# Epoxide hydrolase 1 (EPHX1), Homo sapiens (entries 1 to 241 of 1209)

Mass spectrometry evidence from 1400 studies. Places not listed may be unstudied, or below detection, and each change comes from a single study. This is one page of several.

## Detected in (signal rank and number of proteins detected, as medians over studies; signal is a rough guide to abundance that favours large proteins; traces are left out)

* hepatocytes — rank 7 of 3500 (7 studies, 4 to 75)
* hepatocyte spheroids — rank 8 of 3200 (3 studies, 6 to 10)
* adrenal gland — rank 18 of 6300 (3 studies, 6 to 22)
* liver — rank 20 of 4700 (21 studies, middle half 11 to 31)
* cultured adipocytes — rank 26 of 6000 (1 study)
* primary hepatocytes — rank 24 of 4900 (3 studies, 17 to 39)
* adrenal medulla — rank 17 of 2400 (1 study)
* liver spheroids — rank 26 of 3700 (2 studies, 24 to 29)
* granulosa cells — rank 39 of 4000 (4 studies, 18 to 84)
* HepaRG cells — rank 36 of 2200 (3 studies, 13 to 49)
* synovial fibroblasts — rank 61 of 6000 (1 study)
* pancreas — rank 47 of 2600 (7 studies, 30 to 800)
* pancreatic β-like cell spheroids — rank 46 of 2400 (1 study)
* exocrine pancreas — rank 78 of 5800 (2 studies, 75 to 81)
* brown adipocytes — rank 58 of 3100 (1 study)
* pericytes — rank 86 of 6500 (1 study)
* liver microtissues — rank 40 of 1300 (1 study)
* cervical squamous cell carcinoma cells — rank 90 of 6300 (1 study)
* LNCaP AI cells — rank 94 of 6700 (1 study)
* nasal epithelium ALI culture — rank 77 of 4300 (1 study)
* nasal epithelium ALI culture (Homo sapiens with Severe acute respiratory syndrome coronavirus 2) — rank 78 of 4300 (1 study)
* differentiated neurons — rank 70 of 3200 (1 study)
* adipocytes — rank 84 of 3700 (2 studies, 23 to 150)
* visceral adipose tissue — rank 68 of 2300 (3 studies, 49 to 560)
* BT-20 cells — rank 120 of 6000 (2 studies, 53 to 180)
* hepatic stellate cells — rank 130 of 6400 (1 study)
* skull bone marrow — rank 120 of 4300 (1 study)
* TT cells — rank 170 of 8100 (1 study)
* thoracic aorta — rank 160 of 6800 (1 study)
* UMRC-2 cells — rank 98 of 2400 (1 study)
* honeycomb cyst airway — rank 120 of 3500 (1 study)
* air-liquid interface bronchial epithelial cultures (Homo sapiens with Rhinovirus C) — rank 88 of 1900 (1 study)
* CHLA-266 cells — rank 110 of 2700 (1 study)
* meninges — rank 110 of 2800 (2 studies, 91 to 120)
* H4 cells — rank 150 of 5100 (1 study)
* 2-cell embryo — rank 160 of 6100 (1 study)
* temporal artery — rank 140 of 4200 (1 study)
* HCC1937 cells — rank 140 of 4100 (1 study)
* pelvis — rank 160 of 5400 (1 study)
* germinal vesicle oocytes — rank 170 of 6000 (1 study)
* pancreatic islets — rank 150 of 4700 (3 studies, 38 to 260)
* metastatic pancreatic ductal adenocarcinoma tumor — rank 190 of 7000 (1 study)
* Huh1 cells — rank 180 of 5900 (2 studies, 130 to 220)
* diffuse intrinsic pontine glioma cells — rank 140 of 3300 (1 study)
* COR-L24 cells — rank 220 of 8500 (1 study)
* muscle-tendon tissue — rank 130 of 3000 (1 study)
* small airway — rank 130 of 2600 (1 study)
* A-498 cells — rank 180 of 5300 (2 studies, 170 to 200)
* A549 cells (Homo sapiens with Influenza B virus) — rank 180 of 5300 (1 study)
* OE19 cells — rank 140 of 3200 (1 study)
* 3D bone model — rank 150 of 3300 (1 study)
* craniopharyngioma — rank 160 of 3600 (1 study)
* pericytes (Homo sapiens with Human immunodeficiency virus 1 with Severe acute respiratory syndrome coronavirus 2) — rank 220 of 6500 (1 study)
* induced hepatocytes — rank 210 of 5900 (1 study)
* ovary — rank 170 of 3600 (2 studies, 120 to 220)
* ovarian tumor — rank 250 of 7300 (3 studies, 120 to 790)
* PNT1A cells — rank 220 of 5300 (1 study)
* oocytes — rank 130 of 1900 (1 study)
* skull — rank 200 of 4200 (2 studies, 170 to 230)
* lung alveoli — rank 130 of 1700 (1 study)
* pelvis bone marrow — rank 230 of 5500 (1 study)
* A549-hACE2 cells — rank 260 of 6700 (1 study)
* pericytes (Homo sapiens with Severe acute respiratory syndrome coronavirus 2) — rank 260 of 6500 (1 study)
* exocrine pancreas parenchyma — rank 160 of 2500 (1 study)
* LNCaP cells — rank 240 of 5000 (8 studies, middle half 130 to 290)
* iPSC-derived astrocytes — rank 280 of 6800 (4 studies, 110 to 1400)
* subcutaneous adipose tissue — rank 190 of 3100 (4 studies, 84 to 490)
* A549 cells (Homo sapiens with Influenza A virus) — rank 290 of 7100 (4 studies, 180 to 440)
* ovarian carcinoma — rank 240 of 4400 (1 study)
* valve interstitial cells — rank 310 of 7600 (1 study)
* HCCLM3 cells — rank 270 of 5800 (1 study)
* occipital artery — rank 230 of 4200 (1 study)
* olfactory mucosa — rank 210 of 3300 (1 study)
* lung tumor — rank 260 of 4700 (5 studies, 99 to 520)
* bone marrow mesenchymal stromal cells — rank 260 of 4800 (2 studies, 190 to 340)
* OV231 cells — rank 320 of 7200 (1 study)
* C3A cells — rank 220 of 3400 (1 study)
* LGG275 astrocytoma cells — rank 280 of 5300 (1 study)
* A549 cells — rank 300 of 6200 (31 studies, middle half 180 to 480)
* LS180 cells — rank 400 of 11000 (1 study)
* A549-ACE2 cells (Homo sapiens with Severe acute respiratory syndrome-related coronavirus) — rank 290 of 5700 (1 study)
* gastric tumor tissue — rank 150 of 1500 (1 study)
* A549-ACE2 cells (Homo sapiens with Severe acute respiratory syndrome coronavirus 2) — rank 300 of 5700 (3 studies, 200 to 900)
* lung adenocarcinoma cells — rank 300 of 5600 (3 studies, 110 to 620)
* vertebra — rank 300 of 5700 (1 study)
* CaOV3 cells — rank 280 of 5000 (1 study)
* A549-hACE2 cells (Homo sapiens with Severe acute respiratory syndrome coronavirus 2) — rank 330 of 6700 (1 study)
* meningioma — rank 130 of 1100 (3 studies, 64 to 230)
* KYSE-270 cells — rank 380 of 8300 (1 study)
* A549-ACE2 cells — rank 320 of 5700 (3 studies, 140 to 890)
* blastocyst — rank 320 of 5800 (1 study)
* nucleus pulposus — rank 120 of 830 (1 study)
* cultured cancer cells — rank 390 of 8300 (1 study)
* endometrium — rank 270 of 4000 (1 study)
* NUGC-4 cells — rank 210 of 2300 (1 study)
* HepAD38 cells — rank 290 of 4400 (1 study)
* lung airway cells — rank 170 of 1500 (1 study)
* iris — rank 230 of 2800 (1 study)
* thrombus — rank 220 of 2300 (1 study)
* ReN-derived astrocytes — rank 220 of 2300 (1 study)
* anterior lens capsule — rank 340 of 5500 (1 study)
* OVCAR-3 cells — rank 390 of 7300 (3 studies, 300 to 600)
* A549 cells (Homo sapiens with Human adenovirus C serotype 5) — rank 340 of 5600 (1 study)
* urothelial tumor cells — rank 280 of 3700 (1 study)
* stem cell-derived islets — rank 320 of 4700 (1 study)
* iPSC-derived astrocytes (Homo sapiens with JC polyomavirus) — rank 400 of 7600 (1 study)
* T47D cells — rank 310 of 4300 (8 studies, middle half 210 to 680)
* testis — rank 290 of 3900 (2 studies, 89 to 500)
* A549 cells (Homo sapiens with Severe acute respiratory syndrome coronavirus 2) — rank 300 of 4100 (4 studies, 180 to 1000)
* prostate cancer cells — rank 400 of 7100 (3 studies, 48 to 1800)
* vertebra bone marrow — rank 350 of 5400 (1 study)
* lung — rank 270 of 3200 (10 studies, middle half 180 to 510)
* H1944 cells — rank 250 of 2700 (1 study)
* urothelial tumoroids — rank 300 of 3800 (1 study)
* differentiated neural progenitor cells — rank 380 of 5900 (1 study)
* UPMD2 cells — rank 280 of 3200 (1 study)
* NCI-H660 cells — rank 490 of 9500 (1 study)
* CA1 region of hippocampus — rank 370 of 5300 (1 study)
* Hs 578T cells — rank 390 of 5800 (1 study)
* perirhinal cortex — rank 360 of 4900 (1 study)
* bone marrow stromal cells — rank 270 of 2800 (2 studies, 210 to 330)
* jejunal enterocytes — rank 400 of 6200 (1 study)
* pancreatic stroma — rank 240 of 2000 (1 study)
* SK-OV-3 cells — rank 360 of 4400 (4 studies, 340 to 1200)
* H441 cells — rank 480 of 7600 (3 studies, 330 to 690)
* soleus muscle — rank 380 of 4700 (2 studies, 360 to 390)
* myospheres — rank 270 of 2500 (1 study)
* HCC38 cells — rank 170 of 960 (1 study)
* Tig120 fibroblasts — rank 330 of 3500 (1 study)
* liver sinusoidal endothelial cells — rank 460 of 6800 (1 study)
* mature scar — rank 210 of 1400 (1 study)
* MNT-1 cells — rank 430 of 5800 (2 studies, 400 to 460)
* enteroids — rank 450 of 6300 (1 study)
* kidney cortex — rank 390 of 4600 (2 studies, 260 to 520)
* sonicate fluid — rank 300 of 2700 (1 study)
* macrophages — rank 350 of 3600 (2 studies, 200 to 490)
* pancreatic tumor epithelium — rank 320 of 3200 (1 study)
* entorhinal cortex — rank 400 of 4800 (1 study)
* U251 cells — rank 430 of 5400 (3 studies, 230 to 800)
* trigeminal ganglion — rank 280 of 2300 (1 study)
* hepatocyte-like cells — rank 340 of 3300 (1 study)
* synovial membrane — rank 490 of 7000 (1 study)
* Purkinje cells — rank 340 of 3400 (1 study)
* dermis — rank 300 of 2500 (2 studies, 260 to 330)
* proximal tubular epithelial cells — rank 470 of 6400 (1 study)
* neuroepithelial stem cells — rank 340 of 3200 (1 study)
* KGN cells — rank 380 of 4100 (3 studies, 330 to 950)
* thyroid gland — rank 380 of 4000 (3 studies, 200 to 640)
* brainstem — rank 380 of 4000 (1 study)
* Huh7 cells (Homo sapiens with MERS coronavirus) — rank 500 of 6900 (1 study)
* hESC-derived organoids — rank 520 of 7200 (1 study)
* SiHa cells (Homo sapiens with Human papillomavirus type 16) — rank 390 of 3900 (1 study)
* A549 cells (Homo sapiens with Simian adenovirus Y25 with Severe acute respiratory syndrome coronavirus 2) — rank 500 of 6400 (1 study)
* dentate gyrus — rank 430 of 4900 (1 study)
* 1321N1 cells — rank 660 of 11000 (1 study)
* liver metastasis — rank 540 of 7000 (1 study)
* PC-3 cells — rank 520 of 6400 (9 studies, middle half 300 to 1100)
* breast — rank 310 of 2300 (6 studies, 120 to 430)
* OECM-1 cells — rank 530 of 6700 (1 study)
* IGROV1 cells — rank 460 of 5200 (1 study)
* cancer-associated fibroblasts — rank 540 of 6700 (2 studies, 160 to 920)
* MDA-MB-415 cells — rank 420 of 4000 (1 study)
* HepG2 cells — rank 500 of 5800 (21 studies, middle half 200 to 600)
* retina — rank 420 of 4100 (2 studies, 320 to 530)
* premotor cortex — rank 400 of 3700 (1 study)
* Capan-2 cells — rank 330 of 2400 (3 studies, 210 to 600)
* SNU-387 cells — rank 540 of 6300 (2 studies, 470 to 610)
* alveoli — rank 260 of 1400 (1 study)
* jejunal mucosa — rank 550 of 6400 (1 study)
* aortic valve — rank 430 of 3800 (1 study)
* prostate tumor orthograft (Homo sapiens with Mus musculus) — rank 380 of 3000 (1 study)
* WM239A cells — rank 590 of 7200 (1 study)
* patient-derived tumoroids — rank 580 of 6600 (1 study)
* skin — rank 400 of 3200 (12 studies, middle half 350 to 660)
* seminal vesicle — rank 310 of 1800 (1 study)
* peripheral nerve — rank 150 of 450 (1 study)
* urinary bladder — rank 400 of 3100 (2 studies, 330 to 480)
* prostate cancer organoids — rank 610 of 7100 (1 study)
* bile duct — rank 380 of 2800 (2 studies, 160 to 610)
* HPAF-II cells — rank 380 of 2700 (3 studies, 370 to 430)
* hepatic progenitor cells — rank 430 of 3400 (1 study)
* temporal cortex — rank 520 of 4800 (2 studies, 480 to 560)
* Huh7 cells (Homo sapiens with SARS coronavirus) — rank 600 of 6500 (1 study)
* tumor pericytes — rank 570 of 5600 (1 study)
* intestinal epithelial cell monolayers — rank 560 of 5500 (1 study)
* epithelium overlying fibroblastic foci — rank 380 of 2500 (1 study)
* kidney tubules — rank 540 of 5000 (1 study)
* skeletal muscle myotubes — rank 450 of 3400 (2 studies, 370 to 530)
* MFM223 and MDA-MB-231 cells — rank 640 of 6900 (1 study)
* heart left ventricle — rank 570 of 5500 (3 studies, 470 to 920)
* MDA-MB-468 cells — rank 580 of 5600 (5 studies, 370 to 690)
* 22Rv1 cells — rank 570 of 5200 (7 studies, 350 to 2000)
* kidney — rank 410 of 2700 (10 studies, middle half 240 to 440)
* mammary xenograft tumor (Homo sapiens with Mus musculus) — rank 710 of 8100 (1 study)
* osteoblasts — rank 670 of 7100 (1 study)
* paraganglioma — rank 470 of 3500 (1 study)
* kidney organoids — rank 530 of 4200 (1 study)
* Huh7 cells — rank 680 of 6900 (13 studies, middle half 470 to 1000)
* substantia nigra — rank 470 of 3200 (4 studies, 310 to 590)
* GAMG cells — rank 690 of 7000 (2 studies, 420 to 950)
* Caco-2 cells — rank 580 of 4900 (6 studies, 290 to 1600)
* HFF-1 cells (Homo sapiens with Human betaherpesvirus 5) — rank 590 of 5100 (1 study)
* DU145 cells — rank 650 of 6200 (2 studies, 580 to 730)
* epithelial cells — rank 440 of 2900 (1 study)
* organotypic epidermis — rank 680 of 6700 (1 study)
* SGBS preadipocytes — rank 430 of 2600 (1 study)
* fibroblastic foci — rank 380 of 2000 (2 studies, 370 to 390)
* glomeruli — rank 530 of 3800 (2 studies, 500 to 550)
* cardiac fibroblasts — rank 480 of 3200 (2 studies, 440 to 520)
* carotid atherosclerotic plaque — rank 470 of 3000 (2 studies, 460 to 480)
* type 2 skeletal muscle fibers — rank 380 of 1900 (1 study)
* SU.86.86 cells — rank 760 of 7900 (1 study)
* DKFZ-BT66 cells — rank 650 of 5700 (1 study)
* pancreatic tumor — rank 620 of 5100 (4 studies, 340 to 1000)
* medulloblastoma tumor — rank 790 of 8300 (1 study)
* LS1034 cells — rank 770 of 7900 (1 study)
* melanoma — rank 750 of 7300 (3 studies, 480 to 1600)
* glioblastoma — rank 520 of 3400 (8 studies, middle half 230 to 750)
* skeletal muscle fibers — rank 410 of 2200 (7 studies, 140 to 800)
* HT-29 cells — rank 750 of 7100 (6 studies, 110 to 2400)
* breast tumor — rank 510 of 3200 (9 studies, middle half 320 to 730)
* colon mucosa — rank 550 of 3700 (4 studies, 440 to 620)
* induced neurons — rank 690 of 5900 (5 studies, 580 to 3500)
* iPSC-derived midbrain progenitor cells — rank 740 of 6700 (1 study)
* thyroid — rank 400 of 1900 (3 studies, 250 to 940)
* JHOC-5 cells — rank 750 of 6900 (2 studies, 400 to 1100)
* Ishikawa cells — rank 670 of 5400 (2 studies, 380 to 960)
* upper respiratory tract swabs (Homo sapiens with Severe acute respiratory syndrome coronavirus 2) — rank 320 of 1200 (1 study)
* KM12SM cells — rank 760 of 6700 (1 study)
* esophagus — rank 490 of 2800 (6 studies, 120 to 1700)
* nasal mucosa — rank 590 of 4000 (1 study)
* skin tumor — rank 760 of 6500 (1 study)
* Burkitt lymphoma tumor — rank 660 of 4900 (1 study)
* hTERT-BJ-5ta fibroblasts — rank 450 of 2300 (1 study)
* gastric tumor stroma — rank 370 of 1500 (1 study)
* KURAMOCHI cells — rank 670 of 5100 (1 study)
* VCaP cells — rank 750 of 6300 (2 studies, 490 to 1000)
* peritoneum — rank 170 of 320 (1 study)
* cerebral cortex — rank 710 of 5500 (5 studies, 280 to 970)
* LS174T cells — rank 660 of 4700 (2 studies, 460 to 850)
* right atrial appendage — rank 600 of 3900 (1 study)